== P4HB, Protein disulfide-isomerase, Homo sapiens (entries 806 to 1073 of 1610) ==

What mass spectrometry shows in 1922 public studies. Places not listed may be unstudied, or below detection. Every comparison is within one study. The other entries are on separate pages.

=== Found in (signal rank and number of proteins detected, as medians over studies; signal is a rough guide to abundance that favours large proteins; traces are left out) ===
gastric tumor tissue; no. 170 of 1500 (1 study)
tumor interstitial fluid; no. 160 of 1400 (2 studies, 120 to 200)
trophectoderm-like cells; no. 400 of 8600 (1 study)
outer foreskin; no. 110 of 600 (1 study)
SCaBER cells; no. 320 of 5400 (1 study)
induced neurons; no. 340 of 5900 (5 studies, 240 to 530)
conventional CD4+ T cells; no. 240 of 3000 (1 study)
left atrial appendage; no. 210 of 2200 (1 study)
kidney tubules; no. 310 of 5000 (1 study)
HPB-ALL cells; no. 250 of 3200 (1 study)
tear fluid; no. 220 of 2400 (7 studies, 90 to 350)
skeletal muscle organoids; no. 140 of 920 (1 study)
endometrial organoids; no. 140 of 1100 (1 study)
dermis; no. 220 of 2300 (3 studies, 49 to 370)
SK-N-BE(2)-C cells; no. 310 of 4700 (1 study)
chronic lymphocytic leukemia cells; no. 280 of 3800 (3 studies, 260 to 560)
soleus muscle; no. 320 of 4700 (2 studies, 250 to 380)
carotid artery; no. 160 of 1200 (2 studies, 140 to 180)
retina; no. 300 of 4100 (2 studies, 200 to 400)
femoral artery; no. 280 of 3600 (1 study)
breast lobules; no. 140 of 900 (1 study)
articular cartilage; no. 120 of 630 (3 studies, 37 to 270)
dorsolateral prefrontal cortex; no. 250 of 2800 (1 study)
sperm; no. 280 of 3300 (8 studies, middle half 190 to 500)
differentiated neurons; no. 280 of 3200 (1 study)
NCI-H23 cells; no. 360 of 5400 (2 studies, 150 to 580)
NP/inner annulus fibrosus; no. 160 of 990 (1 study)
naive T cells; no. 370 of 5400 (1 study)
P12-ICHIKAWA cells; no. 290 of 3300 (1 study)
vagina (microbial community with Homo sapiens); no. 120 of 520 (1 study)
inner annulus fibrosus; no. 160 of 970 (1 study)
alveoli; no. 190 of 1400 (1 study)
lung microvascular endothelial cells; no. 340 of 4600 (1 study)
iPSC-derived cardiomyocyte differentiation culture; no. 340 of 4400 (1 study)
HEK293T cells (Homo sapiens with Human immunodeficiency virus 2); no. 150 of 820 (1 study)
dental pulp; no. 160 of 870 (1 study)
ovary; no. 320 of 3600 (2 studies, 240 to 400)
intermediate monocytes; no. 340 of 4100 (1 study)
cerebellum; no. 330 of 3700 (5 studies, 220 to 860)
heart left ventricle; no. 300 of 3100 (5 studies, 130 to 530)
appendix; no. 240 of 2000 (1 study)
melanoma tumor; no. 290 of 2700 (1 study)
cerebellar cortex; no. 220 of 1500 (1 study)
HEK293T cells (Homo sapiens with Human immunodeficiency virus 1); no. 160 of 800 (1 study)
dental calculus (microbial community with Homo sapiens); no. 57 of 100 (1 study)
WM989-A6-G3 cells; no. 96 of 280 (1 study)
heart; no. 300 of 2800 (5 studies, 210 to 570)
embryo; no. 200 of 1200 (1 study)
sweat; no. 170 of 920 (2 studies, 170 to 180)
rectal cancer; no. 360 of 4000 (1 study)
anterior lens capsule; no. 430 of 5500 (1 study)
mammary gland; no. 180 of 950 (1 study)
nucleus pulposus; no. 170 of 830 (1 study)
hippocampal graft (Homo sapiens with Mus musculus); no. 510 of 7600 (1 study)
vertebral bone; no. 110 of 360 (1 study)
interventricular septum; no. 440 of 5400 (1 study)
inner limiting membrane; no. 150 of 670 (1 study)
intestine; no. 290 of 2400 (2 studies, 62 to 520)
dentate gyrus; no. 420 of 4900 (1 study)
left ventricle myocardium; no. 310 of 2700 (3 studies, 210 to 1100)
RD cells (Homo sapiens with Enterovirus A71); no. 300 of 2600 (1 study)
high-grade glioma; no. 350 of 3500 (2 studies, 340 to 360)
lung airway cells; no. 240 of 1500 (1 study)
brain organoids (Homo sapiens with Oropouche virus); no. 450 of 5200 (1 study)
skeletal muscle; no. 290 of 2100 (17 studies, middle half 220 to 350)
right atrial appendage; no. 400 of 3900 (1 study)
seminal vesicle; no. 280 of 1800 (1 study)
bronchoalveolar lavage fluid; no. 280 of 1800 (5 studies, 61 to 490)
palmar fascia; no. 85 of 160 (1 study)
amniotic fluid cells; no. 280 of 1800 (3 studies, 61 to 420)
naive B cells; no. 390 of 3300 (2 studies, 280 to 490)
bile; no. 310 of 2000 (2 studies, 300 to 320)
meninges; no. 370 of 2800 (2 studies, 220 to 510)
ventricular zone; no. 360 of 2600 (1 study)
LUHMES cells; no. 480 of 4700 (2 studies, 240 to 720)
abdominal aorta; no. 170 of 600 (1 study)
sural nerve; no. 220 of 920 (1 study)
frontal lobe; no. 390 of 3000 (1 study)
breast milk; no. 150 of 460 (1 study)
brain; no. 490 of 4700 (5 studies, 300 to 870)
CHP-212 cells; no. 320 of 1900 (1 study)
type 2 skeletal muscle fibers; no. 320 of 1900 (1 study)
C-33 A cells; no. 270 of 1400 (1 study)
iPSC-derived neural stem cells (Homo sapiens with Dengue virus); no. 280 of 1500 (1 study)
iPSC-derived neural stem cells (Homo sapiens with Zika virus); no. 280 of 1500 (1 study)
surgical drain fluid; no. 300 of 1700 (1 study)
tubulointerstitium; no. 270 of 1300 (1 study)
right ventricle myocardium; no. 410 of 2600 (1 study)
vestibular schwannoma; no. 180 of 530 (1 study)
gastric tumor stroma; no. 330 of 1500 (1 study)
lymph; no. 140 of 250 (1 study)
infected red blood cells (Plasmodium falciparum with Homo sapiens); no. 380 of 1900 (1 study)
cerebral cortex; no. 650 of 5500 (5 studies, 400 to 1400)
frontal cortex; no. 520 of 3500 (6 studies, 260 to 1100)
arterial media; no. 230 of 670 (1 study)
iPSC-derived neural stem cells; no. 350 of 1500 (1 study)
blood; no. 430 of 2200 (2 studies, 310 to 550)
myocardium; no. 490 of 2800 (1 study)
lung fibroblasts on scaffold; no. 190 of 390 (1 study)
medulla oblongata; no. 520 of 2900 (1 study)
wound fluid; no. 260 of 750 (1 study)
sensorimotor cortex; no. 550 of 3200 (1 study)
substantia nigra; no. 550 of 3200 (4 studies, 410 to 880)
type 1 skeletal muscle fibers; no. 420 of 1900 (1 study)
B cells; no. 530 of 2900 (3 studies, 290 to 770)
temporal cortex; no. 700 of 4800 (2 studies, 630 to 770)
glomeruli; no. 400 of 1600 (3 studies, 140 to 530)
semen; no. 270 of 720 (1 study)
middle temporal gyrus; no. 580 of 3200 (1 study)
drain fluid; no. 390 of 1500 (1 study)
gastric tumor tissue immune cells; no. 410 of 1600 (1 study)
hippocampus; no. 670 of 4100 (4 studies, 220 to 880)
hair shaft; no. 220 of 440 (2 studies, 210 to 230)
CA1 region of hippocampus; no. 790 of 5300 (1 study)
entorhinal cortex; no. 770 of 4800 (1 study)
olfactory bulb; no. 620 of 3000 (2 studies, 420 to 810)
prefrontal cortex; no. 460 of 1600 (3 studies, 240 to 590)
skin dermal-epidermal junction; no. 350 of 920 (1 study)
red blood cells; no. 270 of 550 (5 studies, 33 to 510)
feces; no. 280 of 610 (1 study)
cortical plate; no. 600 of 2600 (1 study)
peritoneum; no. 220 of 320 (1 study)
peripheral nerve; no. 260 of 450 (1 study)
feces (microbial community with Homo sapiens); no. 490 of 1600 (1 study)
dental plaque (microbial community with Homo sapiens); no. 620 of 2500 (1 study)
perirhinal cortex; no. 880 of 4900 (1 study)
B-ALL cells; no. 540 of 1800 (1 study)
intervertebral disc (Homo sapiens with Mycobacterium tuberculosis); no. 470 of 1400 (1 study)
urine; no. 580 of 2100 (6 studies, 120 to 1700)
telencephalic organoids; no. 990 of 5900 (1 study)
brainstem; no. 850 of 4000 (1 study)
vitreous humor; no. 340 of 600 (2 studies, 250 to 420)
lens capsule; no. 380 of 700 (2 studies, 360 to 400)
motor cortex; no. 800 of 3000 (1 study)
blood plasma; no. 430 of 880 (6 studies, 180 to 600)
SUP-T1 cells; no. 760 of 2700 (2 studies, 310 to 1200)
occipital cortex; no. 910 of 3800 (1 study)
white matter; no. 660 of 2000 (6 studies, 380 to 1500)
bone marrow reticulocytes; no. 620 of 1700 (1 study)
trigeminal ganglion; no. 720 of 2300 (1 study)
temporal lobe; no. 980 of 3800 (1 study)
aqueous humor; no. 530 of 1100 (3 studies, 210 to 550)
bronchoalveolar lavage fluid (Homo sapiens with Severe acute respiratory syndrome coronavirus 2); no. 440 of 720 (1 study)
amygdala; no. 700 of 1700 (1 study)
blood serum; no. 540 of 980 (2 studies, 360 to 720)
parietal cortex; no. 1100 of 3700 (1 study)
reticulocytes; no. 640 of 1200 (1 study)
cerebrospinal fluid; no. 660 of 1200 (8 studies, middle half 520 to 910)
follicular fluid; no. 620 of 980 (1 study)
intervertebral disc; no. 780 of 1400 (1 study)
Purkinje cells; no. 1200 of 3400 (1 study)
hematopoietic stem cells; no. 1900 of 3500 (1 study)
imBMEP-A cells; no. 2400 of 3500 (1 study)

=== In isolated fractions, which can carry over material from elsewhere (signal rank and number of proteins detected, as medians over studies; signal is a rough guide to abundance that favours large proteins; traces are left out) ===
HEK293T cells, REEP5-positive ER membrane vesicles; no. 2 of 3700 (1 study)
liver, microsomes; no. 5 of 3800 (1 study)
HEK293T cells, SEC61b-positive ER membrane vesicles; no. 4 of 1700 (1 study)
engineered vascular tissue, soluble extract; no. 14 of 8100 (1 study)
metastatic melanoma tissue, extracellular vesicles; no. 13 of 6000 (1 study)
HEK293T cells, microsomes; no. 19 of 6400 (1 study)
fibroblasts, mitochondria; no. 12 of 2300 (1 study)
colorectal cancer cell lines, culture medium; no. 16 of 4100 (1 study)
glioblastoma cells, mitochondria-associated membranes; no. 22 of 7500 (1 study)
umbilical vein endothelial cells, mitochondria (Homo sapiens with Acinetobacter baumannii); no. 13 of 2600 (1 study)
PC-3 cells, membranes; no. 19 of 4600 (1 study)
salivary pellicle, pellicle; no. 6 of 450 (1 study)
fibroblasts, organelles; no. 25 of 6700 (1 study)
fibroblasts, mitochondria-enriched membranes; no. 17 of 3100 (1 study)
PLB-985 cells, extracellular vesicles; no. 13 of 1500 (1 study)
BJ fibroblasts, protein aggregates; no. 13 of 1500 (1 study)
trophectoderm stem cells, cell surface; no. 11 of 1000 (1 study)
endothelial cell-pericyte junctions, cell-cell junctions; no. 9 of 630 (1 study)
K562 cells, mitochondria soluble fraction; no. 17 of 2200 (1 study)
MCF7 cells, membrane and organelle fraction; no. 16 of 1800 (1 study)
K562 cells, lysosomes; no. 23 of 3700 (1 study)
PLB-985 cells, extracellular vesicles (Homo sapiens with Aspergillus fumigatus); no. 15 of 1500 (1 study)
fibroblasts, organelles (Homo sapiens with Murine respirovirus); no. 32 of 6700 (1 study)
CD138+ myeloma plasma cells, cell surface; no. 9 of 510 (1 study)
T-47D cells, extracellular vesicles; no. 11 of 690 (1 study)
3D bone model, culture medium; no. 20 of 2300 (1 study)
K562 cells, NP-40-soluble fraction; no. 32 of 5400 (1 study)
U2OS cells, mitochondria; no. 20 of 2100 (1 study)
MDA-MB-231 cells, membranes; no. 29 of 4300 (1 study)
MCF7 cells, nucleus; no. 14 of 980 (1 study)
liver, low-speed pellet; no. 27 of 3600 (1 study)
K562 cells, mitochondria; no. 27 of 3100 (1 study)
lung cancer cell lines, culture medium; no. 31 of 4100 (1 study)
HepG2 cells, mitochondria; no. 20 of 1700 (1 study)
HCT116 cells, membranes; no. 28 of 3100 (2 studies, 9 to 46)
retinal pigment epithelium, mitochondria-enriched fraction; no. 32 of 4100 (1 study)
IMR-90 cells, soluble fraction; no. 42 of 7100 (1 study)
appendix, lysosome-enriched fraction; no. 24 of 2100 (1 study)
pancreatic ductal adenocarcinoma cells, secretome; no. 29 of 3100 (1 study)
HEK293F cells, microsomes; no. 31 of 3500 (1 study)
THP-1 macrophages, lipid droplets; no. 21 of 1600 (1 study)
Huh7 cells, cytoplasm; no. 41 of 5700 (1 study)
U937 cells, culture medium; no. 25 of 2100 (1 study)
BxPC-3 cells, culture medium; no. 28 of 2600 (1 study)
umbilical vein endothelial cells, mitochondria; no. 31 of 2900 (1 study)
HEK293 cells, soluble fraction; no. 38 of 4300 (1 study)
adipocytes, mitochondria; no. 26 of 2000 (1 study)
ARPE-19 cells, late endosomes; no. 29 of 2400 (1 study)
SH-SY5Y cells, extracellular neuromelanin-like granules; no. 26 of 1900 (1 study)
pancreatic stellate cells, culture medium; no. 28 of 2100 (1 study)
gastric mucus, mucus; no. 19 of 970 (1 study)
prostate cancer cells, culture medium; no. 38 of 3600 (2 studies, 24 to 51)
HCT116 cells, culture medium; no. 31 of 2400 (2 studies, 26 to 36)
KM12L4a cells, culture medium; no. 34 of 2700 (1 study)
MOLM-13 cells, mitochondria; no. 30 of 2100 (1 study)
fibroblasts, nucleus; no. 55 of 6600 (1 study)
placenta, culture medium; no. 13 of 360 (1 study)
SiHa cells, cytoplasm; no. 32 of 2200 (1 study)
pancreatic cancer stem cells, culture medium; no. 26 of 1400 (1 study)
fibroblasts, nucleus (Homo sapiens with Murine respirovirus); no. 59 of 6600 (1 study)
PC-3 cells, extracellular vesicles; no. 44 of 3600 (1 study)
Huh7 cells, culture medium; no. 28 of 1400 (1 study)
Ewing sarcoma xenograft tumors, plasma membrane (Homo sapiens with Mus musculus); no. 32 of 1800 (1 study)
HEK293T cells, lysosomes; no. 39 of 2700 (1 study)
HEK293 cells, mitochondria; no. 40 of 2900 (7 studies, 24 to 160)
myeloma plasma cells, cell surface; no. 34 of 2000 (1 study)
H3255 cells, culture medium; no. 22 of 840 (1 study)
MHCCLM3 cells, extracellular vesicles; no. 30 of 1500 (1 study)
myotubes, culture medium; no. 39 of 2500 (1 study)
NB-EBC1 cells, plasma membrane; no. 56 of 5000 (1 study)
neuroblastoma xenograft, plasma membrane; no. 52 of 4300 (1 study)
HCT116 cells, cytoplasm; no. 44 of 3000 (2 studies, 26 to 62)
lung microvascular endothelial cells, culture medium; no. 14 of 300 (1 study)
trophectoderm stem cells, nanovesicles; no. 37 of 2100 (1 study)
U2OS cells, mitochondria-enriched membranes; no. 51 of 3900 (1 study)
HBEC34-KT cells, culture medium; no. 31 of 1400 (1 study)
HBEC3-KT cells, culture medium; no. 18 of 460 (1 study)
U2OS cells, mitochondrial membranes; no. 52 of 3600 (1 study)
skin, amyloid fibril extract; no. 39 of 1900 (1 study)
IMR-90 cells, lysosomes; no. 33 of 1300 (1 study)
NLF cells, plasma membrane; no. 60 of 4300 (1 study)
SH-SY5Y cells, plasma membrane; no. 62 of 4600 (1 study)
liver, RIPA-soluble fraction; no. 45 of 2200 (1 study)
BEAS-2B cells, cytoplasm; no. 59 of 3800 (1 study)
aorta, anion exchange early peak; no. 34 of 1200 (1 study)
N/TERT keratinocytes, culture medium; no. 27 of 740 (1 study)
RPMI 8226 cells, cell surface; no. 54 of 2900 (2 studies, 43 to 65)
brain microvascular endothelial cells, culture medium; no. 42 of 1700 (1 study)
OMM2.5 cells, extracellular vesicles; no. 42 of 1600 (1 study)
HPDE cells, culture medium; no. 47 of 2000 (1 study)
pancreatic cancer cells, culture medium; no. 39 of 1300 (1 study)
HUVEC, culture medium; no. 60 of 3100 (1 study)
amniotic epithelial cells, culture medium; no. 33 of 890 (1 study)
ARPE-19 cells, early endosomes; no. 56 of 2600 (1 study)
DiFi cells, supermeres; no. 37 of 1100 (2 studies, 24 to 50)
MIA PaCa-2 cells, soluble fraction; no. 50 of 2000 (1 study)
bone marrow, extracellular vesicles; no. 35 of 950 (1 study)
LAPC-4 cells, extracellular vesicles; no. 86 of 5600 (1 study)
SK-BR-3 cells, membranes; no. 58 of 2500 (1 study)
MCF-7 cells, extracellular vesicles; no. 52 of 2000 (5 studies, 18 to 680)
MHCC97L cells, extracellular vesicles; no. 45 of 1500 (1 study)
K562 cells, lysosomal insoluble fraction; no. 71 of 3600 (1 study)
WI-26 fibroblasts, culture medium; no. 53 of 2000 (1 study)
lung, soluble fraction; no. 57 of 2300 (1 study)
foreskin fibroblasts, cytoplasm; no. 92 of 5900 (1 study)
C-33 A cells, cytoplasm; no. 58 of 2300 (1 study)
DOK cells, migrasomes; no. 58 of 2300 (1 study)
amniotic mesenchymal stem cells, culture medium; no. 38 of 970 (1 study)
JEG-3 cells, extracellular vesicles (Homo sapiens with Zika virus); no. 50 of 1600 (1 study)
IMR-5 cells, plasma membrane; no. 85 of 4500 (1 study)
virions (Human betaherpesvirus 5 with Homo sapiens); no. 62 of 2300 (2 studies, 56 to 67)
K562 cells, mitochondria insoluble fraction; no. 68 of 2700 (1 study)
HNSCC cell lines, culture medium; no. 72 of 3000 (1 study)
ASC52telo cells, extracellular vesicles; no. 82 of 3700 (1 study)
HL-60 cells, culture medium; no. 14 of 110 (1 study)